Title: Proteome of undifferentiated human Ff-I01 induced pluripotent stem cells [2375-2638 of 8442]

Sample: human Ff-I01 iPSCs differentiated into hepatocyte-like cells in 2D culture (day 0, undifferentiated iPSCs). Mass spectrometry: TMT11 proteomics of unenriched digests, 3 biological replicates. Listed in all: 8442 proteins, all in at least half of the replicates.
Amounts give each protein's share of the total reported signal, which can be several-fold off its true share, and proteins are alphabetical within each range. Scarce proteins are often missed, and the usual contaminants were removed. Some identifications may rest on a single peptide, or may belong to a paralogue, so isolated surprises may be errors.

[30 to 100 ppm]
• Acyl-CoA-binding domain-containing protein 6 (ACBD6)
• ACTN4
• Arf-GAP domain and FG repeat-containing protein 1 (AGFG1)
• Acylglycerol kinase, mitochondrial (AGK)
• Axin interactor, dorsalization-associated protein (AIDA)
• Aminomethyltransferase, mitochondrial (AMT)
• Ankyrin repeat and KH domain-containing protein 1 (ANKHD1)
• AP-1 complex subunit mu-1 (AP1M1)
• Methylthioribulose-1-phosphate dehydratase (APIP)
• ADP-ribosylation factor GTPase-activating protein 1 (ARFGAP1)
• Rho guanine nucleotide exchange factor 40 (ARHGEF40)
• AT-rich interactive domain-containing protein 3A (ARID3A)
• Armadillo repeat-containing protein 8 (ARMC8)
• Tether containing UBX domain for GLUT4 (ASPSCR1)
• Cysteine protease ATG4B (ATG4B)
• Phospholipid-transporting ATPase IG (ATP11C)
• Calcium-transporting ATPase type 2C member 1 (ATP2C1)
• ATP synthase F(0) complex subunit k, mitochondrial (ATP5MK)
• V-type proton ATPase 116 kDa subunit a isoform 1 (ATP6V0A1)
• Branched-chain-amino-acid aminotransferase, mitochondrial (BCAT2)
• BEN domain-containing protein 3 (BEND3)
• Bromodomain-containing protein 7 (BRD7)
• Protein BRICK1 (BRK1)
• Transcription factor BTF3 homolog 4 (BTF3L4)
• Protein C10 (C12orf57)
• Uncharacterized protein C3orf38 (C3orf38)
• Calcium/calmodulin-dependent protein kinase type II subunit delta (CAMK2D)
• Core-binding factor subunit beta (CBFB)
• Coiled-coil domain-containing protein 12 (CCDC12)
• Vacuolar fusion protein CCZ1 homolog (CCZ1)
• CD2 antigen cytoplasmic tail-binding protein 2 (CD2BP2)
• Ubiquitin-conjugating enzyme E2 R1 (CDC34)
• CDKN2A-interacting protein (CDKN2AIP)
• Centromere protein V (CENPV)
• Cilia- and flagella-associated protein 298 (CFAP298)
• Chromatin assembly factor 1 subunit B (CHAF1B)
• Chromodomain-helicase-DNA-binding protein 1-like (CHD1L)
• Serine/threonine-protein kinase Chk1 (CHEK1)
• Charged multivesicular body protein 5 (CHMP5)
• Protein CIP2A (CIP2A)
• Claudin-6 (CLDN6)
• Mitochondrial disaggregase (CLPB)
• ATP-dependent Clp protease proteolytic subunit, mitochondrial (CLPP)
• Carboxymethylenebutenolidase homolog (CMBL)
• CCR4-NOT transcription complex subunit 9 (CNOT9)
• Cytochrome c oxidase assembly factor 7 (COA7)
• Conserved oligomeric Golgi complex subunit 4 (COG4)
• Conserved oligomeric Golgi complex subunit 7 (COG7)
• COP9 signalosome complex subunit 7b (COPS7B)
• Cyclic AMP-responsive element-binding protein 1 (CREB1)
• Casein kinase I isoform alpha (CSNK1A1)
• Casein kinase I isoform epsilon (CSNK1E)
• Cystatin-B (CSTB)
• CTD small phosphatase-like protein 2 (CTDSPL2)
• CTTNBP2 N-terminal-like protein (CTTNBP2NL)
• Pre-mRNA-splicing factor CWC22 homolog (CWC22)
• Spliceosome-associated protein CWC27 homolog (CWC27)
• Lipoamide acyltransferase component of branched-chain alpha-keto acid dehydrogenase complex, mitochondrial (DBT)
• Deoxycytidine kinase (DCK)
• Dynactin subunit 3 (DCTN3)
• DCN1-like protein 5 (DCUN1D5)
• ATP-dependent RNA helicase DDX51 (DDX51)
• Density-regulated protein (DENR)
• Dehydrogenase/reductase SDR family member 4 (DHRS4)
• ATP-dependent RNA helicase DHX8 (DHX8)
• DnaJ homolog subfamily A member 3, mitochondrial (DNAJA3)
• DnaJ homolog subfamily C member 11 (DNAJC11)
• Developmentally-regulated GTP-binding protein 2 (DRG2)
• Sister chromatid cohesion protein DCC1 (DSCC1)
• Enhancer of mRNA-decapping protein 3 (EDC3)
• Polycomb protein EED (EED)
• Translation initiation factor eIF2B subunit beta (EIF2B2)
• Emerin (EMD)
• Epoxide hydrolase 1 (EPHX1)
• Epidermal growth factor receptor substrate 15 (EPS15)
• Exocyst complex component 3 (EXOC3)
• Constitutive coactivator of PPAR-gamma-like protein 1 (FAM120A)
• Protein FAM3C (FAM3C)
• Filamin-binding LIM protein 1 (FBLIM1)
• FYVE, RhoGEF and PH domain-containing protein 4 (FGD4)
• Four and a half LIM domains protein 2 (FHL2)
• FAD synthase (FLAD1)
• Choline/ethanolamine transporter FLVCR1 (FLVCR1)
• Fragile X messenger ribonucleoprotein 1 (FMR1)
• RNA-binding protein FXR2 (FXR2)
• GA-binding protein alpha chain (GABPA)
• Polypeptide N-acetylgalactosaminyltransferase 1 (GALNT1)
• Transcription factor GATA-4 (GATA4)
• Transcriptional repressor p66-beta (GATAD2B)
• DNA replication complex GINS protein PSF2 (GINS2)
• ARF GTPase-activating protein GIT1 (GIT1)
• Beta-galactosidase (GLB1)
• Glutaredoxin-related protein 5, mitochondrial (GLRX5)
• Glucosamine 6-phosphate N-acetyltransferase (GNPNAT1)
• G patch domain-containing protein 4 (GPATCH4)
• Glycogen synthase kinase-3 alpha (GSK3A)
• Glutathione S-transferase Mu 1 (GSTM1)
• PTB domain-containing engulfment adapter protein 1 (GULP1)
• Histone H2A type 1-C (H2AC6)
• Very-long-chain (3R)-3-hydroxyacyl-CoA dehydratase 3 (HACD3)
• HAUS augmin-like complex subunit 1 (HAUS1)
• 28S ribosomal protein S17, mitochondrial (hCG_1984214)
• 5'-deoxynucleotidase HDDC2 (HDDC2)
• Protein HEXIM1 (HEXIM1)
• HLA class I histocompatibility antigen, A alpha chain (HLA-A)
• Hydroxymethylglutaryl-CoA lyase, mitochondrial (HMGCL)
• Very-long-chain 3-oxoacyl-CoA reductase (HSD17B12)
• Inactive hydroxysteroid dehydrogenase-like protein 1 (HSDL1)
• Huntingtin-interacting protein K (HYPK)
• Peptidyl-tRNA hydrolase ICT1, mitochondrial (ICT1)
• Isocitrate dehydrogenase [NAD] subunit alpha, mitochondrial (IDH3A)
• Immunoglobulin-binding protein 1 (IGBP1)
• U3 small nucleolar ribonucleoprotein protein IMP3 (IMP3)
• Integrator complex subunit 11 (INTS11)
• Importin-11 (IPO11)
• Ras GTPase-activating-like protein IQGAP3 (IQGAP3)
• Iron-sulfur cluster assembly enzyme ISCU, mitochondrial (ISCU)
• Histone acetyltransferase KAT7 (KAT7)
• Uncharacterized protein KIAA1671 (KIAA1671)
• Kinesin-like protein KIF13B (KIF13B)
• Kinesin-like protein KIF15 (KIF15)
• Kinesin-like protein KIF22 (KIF22)
• Kinesin light chain 2 (KLC2)
• Kinetochore-associated protein 1 (KNTC1)
• Endoribonuclease LACTB2 (LACTB2)
• Laminin subunit beta-2 (LAMB2)
• Glutathione S-transferase LANCL1 (LANCL1)
• UPF0554 protein C2orf43 (LDAH)
• Galectin-3-binding protein (LGALS3BP)
• Galectin-related protein (LGALSL)
• Lysophosphatidylcholine acyltransferase 1 (LPCAT1)
• Cell growth-regulating nucleolar protein (LYAR)
• Mediator of RNA polymerase II transcription subunit 12-like protein (MED12L)
• 7SK snRNA methylphosphate capping enzyme (MEPCE)
• RNA N(6)-adenosine-methyltransferase METTL16 (METTL16)
• N(6)-adenosine-methyltransferase catalytic subunit METTL3 (METTL3)
• Mid1-interacting protein 1 (MID1IP1)
• Multiple PDZ domain protein (MPDZ)
• Large ribosomal subunit protein uL16m (MRPL16)
• Large ribosomal subunit protein bL17m (MRPL17)
• Small ribosomal subunit protein bS6m (MRPS6)
• Metastasis-associated protein MTA3 (MTA3)
• Protein LYRIC (MTDH)
• Serine/threonine-protein kinase mTOR (MTOR)
• Poly(A) RNA polymerase, mitochondrial (MTPAP)
• Metaxin-1 (MTX1)
• N-alpha-acetyltransferase 25, NatB auxiliary subunit (NAA25)
• Neurochondrin (NCDN)
• SH2/SH3 adapter protein NCK1 (NCK1)
• NADH dehydrogenase [ubiquinone] 1 alpha subcomplex subunit 2 (NDUFA2)
• NADH dehydrogenase [ubiquinone] 1 alpha subcomplex assembly factor 4 (NDUFAF4)
• Protein arginine methyltransferase NDUFAF7, mitochondrial (NDUFAF7)
• NADH dehydrogenase [ubiquinone] 1 beta subcomplex subunit 3 (NDUFB3)
• NADH dehydrogenase [ubiquinone] iron-sulfur protein 7, mitochondrial (NDUFS7)
• Negative elongation factor E (NELFE)
• Cysteine desulfurase (NFS1)
• NFU1 iron-sulfur cluster scaffold homolog, mitochondrial (NFU1)
• NHL repeat-containing protein 2 (NHLRC2)
• Protein Niban 2 (NIBAN2)
• Protein NipSnap homolog 2 (NIPSNAP2)
• Omega-amidase NIT2 (NIT2)
• U3 small nucleolar RNA-associated protein NOL7 (NOL7)
• Polynucleotide 5'-hydroxyl-kinase NOL9 (NOL9)
• NudC domain-containing protein 3 (NUDCD3)
• Nucleotide triphosphate diphosphatase NUDT15 (NUDT15)
• Inositol polyphosphate 5-phosphatase OCRL (OCRL)
• Polyadenylate-binding protein-interacting protein 2 (PAIP2)
• Protein PALS1 (PALS1)
• Partitioning defective 6 homolog beta (PARD6B)
• Pre-mRNA cleavage complex 2 protein Pcf11 (PCF11)
• PCI domain-containing protein 2 (PCID2)
• Programmed cell death protein 4 (PDCD4)
• Phosducin-like protein 3 (PDCL3)
• Protein disulfide-isomerase A5 (PDIA5)
• [Pyruvate dehydrogenase (acetyl-transferring)] kinase isozyme 1, mitochondrial (PDK1)
• PHD finger protein 23 (PHF23)
• PHD finger protein 3 (PHF3)
• 14 kDa phosphohistidine phosphatase (PHPT1)
• Phosphatidylinositol-binding clathrin assembly protein (PICALM)
• Phosphatidylinositol 3-kinase catalytic subunit type 3 (PIK3C3)
• Phosphoinositide 3-kinase regulatory subunit 4 (PIK3R4)
• Phosphatidylinositol 5-phosphate 4-kinase type-2 beta (PIP4K2B)
• PITH domain-containing protein 1 (PITHD1)
• Serine/threonine-protein kinase N2 (PKN2)
• Multifunctional procollagen lysine hydroxylase and glycosyltransferase LH3 (PLOD3)
• Phosphomevalonate kinase (PMVK)
• DNA polymerase epsilon subunit 3 (POLE3)
• Phosphopantothenate--cysteine ligase (PPCS)
• Liprin-beta-1 (PPFIBP1)
• Periplakin (PPL)
• cAMP-dependent protein kinase catalytic subunit alpha (PRKACA)
• 5'-AMP-activated protein kinase subunit gamma-1 (PRKAG1)
• Proline dehydrogenase 1, mitochondrial (PRODH)
• Pre-mRNA-splicing factor 38A (PRPF38A)
• Pre-mRNA-splicing factor 38B (PRPF38B)
• 26S proteasome non-ATPase regulatory subunit 10 (PSMD10)
• Proteasome inhibitor PI31 subunit (PSMF1)
• Polypyrimidine tract-binding protein 3 (PTBP3)
• Prostaglandin reductase 2 (PTGR2)
• Glutamine and serine-rich protein 1 (QSER1)
• Rab-like protein 6 (RABL6)
• Recombining binding protein suppressor of hairless (RBPJ)
• RNA-binding protein with multiple splicing 2 (RBPMS2)
• Replication factor C subunit 1 (RFC1)
• Chaperone Ric-8A (RIC8A)
• Ribosomal oxygenase 1 (RIOX1)
• Ribonuclease H2 subunit A (RNASEH2A)
• mRNA-capping enzyme (RNGTT)
• Ribosome production factor 2 homolog (RPF2)
• Small ribosomal subunit protein uS14 (RPS29)
• 40S ribosomal protein S4, Y isoform 1 (RPS4Y1)
• RUN and FYVE domain-containing protein 1 (RUFY1)
• Protein S100-A10 (S100A10)
• SAP domain-containing ribonucleoprotein (SARNP)
• Syntenin-1 (SDCBP)
• Serine dehydratase-like (SDSL)
• Protein transport protein Sec24B (SEC24B)
• Sentrin-specific protease 3 (SENP3)
• Splicing factor 3B subunit 4 (SF3B4)
• Secreted frizzled-related protein 1 (SFRP1)
• Splicing factor, suppressor of white-apricot homolog (SFSWAP)
• SH3 domain-binding protein 1 (SH3BP1)
• Spindle and kinetochore-associated protein 3 (SKA3)
• Superkiller complex protein 3 (SKIC3)
• Neutral amino acid transporter B(0) (SLC1A5)
• Mitochondrial glutamate carrier 1 (SLC25A22)
• ADP/ATP translocase 1 (SLC25A4)
• Kanadaptin (SLC4A1AP)
• Mothers against decapentaplegic homolog (SMAD4)
• Structural maintenance of chromosomes protein 5 (SMC5)
• Structural maintenance of chromosomes protein 6 (SMC6)
• Vacuolar-sorting protein SNF8 (SNF8)
• Sorting nexin-27 (SNX27)
• Serine palmitoyltransferase 2 (SPTLC2)
• Signal recognition particle receptor subunit beta (SRPRB)
• Serine/threonine-protein kinase 24 (STK24)
• Serine/threonine-protein kinase 3 (STK3)
• Syntaxin-8 (STX8)
• Succinate--CoA ligase [ADP/GDP-forming] subunit alpha, mitochondrial (SUCLG1)
• Small ubiquitin-related modifier 1 (SUMO1)
• Surfeit locus protein 6 (SURF6)
• TGF-beta-activated kinase 1 and MAP3K7-binding protein 1 (TAB1)
• Transcription initiation factor TFIID subunit 6 (TAF6)
• Serine/threonine-protein kinase TAO1 (TAOK1)
• Tubulin-folding cofactor B (TBCB)
• Transcription elongation factor A protein-like 4 (TCEAL4)
• Tyrosyl-DNA phosphodiesterase 2 (TDP2)
• THO complex subunit 6 (THOC6)
• Transducin-like enhancer protein 3 (TLE3)
• TATA element modulatory factor (TMF1)
• Tripartite motif-containing protein 2 (TRIM2)
• tRNA (adenine(58)-N(1))-methyltransferase non-catalytic subunit TRM6 (TRMT6)
• Gamma-tubulin complex component 2 (TUBGCP2)
• Ubiquitin-conjugating enzyme E2 C (UBE2C)
• Protein unc-119 homolog B (UNC119B)
• Ubiquitin carboxyl-terminal hydrolase 47 (USP47)
• Vacuolar protein-sorting-associated protein 36 (VPS36)
• Vertnin (VRTN)
• WASH complex subunit 4 (WASHC4)
• YTH domain-containing family protein 2 (YTHDF2)
• Zinc finger CCCH domain-containing protein 18 (ZC3H18)
• Zinc fingers and homeoboxes protein 2 (ZHX2)
• Zinc finger MIZ domain-containing protein 1 (ZMIZ1)
• CAAX prenyl protease 1 homolog (ZMPSTE24)